Gm11639, Predicted gene 11639, Mus musculus

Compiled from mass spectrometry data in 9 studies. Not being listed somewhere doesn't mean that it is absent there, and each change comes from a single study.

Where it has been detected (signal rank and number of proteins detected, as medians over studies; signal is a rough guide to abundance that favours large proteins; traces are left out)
  IMG microglial cells  rank 1600 of 8300 (1 study)
  striatum  rank 2400 of 6200 (2 studies, 1700 to 3100)
  skeletal muscle  rank 2200 of 4600 (1 study)
  Th17 cells  rank 2900 of 6000 (1 study)
  pelvis  rank 3300 of 6100 (1 study)
  hippocampus  rank 3900 of 8400 (1 study)
  forearm bone  rank 3800 of 6400 (1 study)
  intestine  rank 4700 of 8000 (1 study)
  NIH-3T3 cells  rank 4500 of 6800 (1 study)
  lung  rank 5500 of 7900 (1 study)

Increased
  Lrrc58 siRNA A vs scramble siRNA, in primary hepatocytes isolated from mouse liver, cultured: 2.2-fold (n=5)
  LPS (24 h) vs untreated, in wild type cells, in immortalized adult-derived mouse microglial (IMG) cells: 1.6-fold (n=3)